== Heat shock 70 kDa protein 13 (HSPA13), Canis lupus ==

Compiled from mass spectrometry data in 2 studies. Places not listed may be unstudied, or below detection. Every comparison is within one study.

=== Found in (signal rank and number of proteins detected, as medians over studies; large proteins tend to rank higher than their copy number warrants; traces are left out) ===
- cerebrospinal fluid: no. 660 of 1000 (1 study)
- endothelial colony-forming cells: no. 3800 of 7200 (1 study)

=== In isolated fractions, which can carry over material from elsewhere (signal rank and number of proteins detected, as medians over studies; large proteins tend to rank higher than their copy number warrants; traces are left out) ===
- cerebrospinal fluid, depleted of abundant proteins: no. 270 of 1100 (1 study)
- cerebrospinal fluid, extracellular vesicles: no. 370 of 1300 (1 study)

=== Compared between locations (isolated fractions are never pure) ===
- SEC fraction 3 (EV-enriched) vs intact CSF, in pooled cerebrospinal fluid from dogs: 9.3× higher (n=3)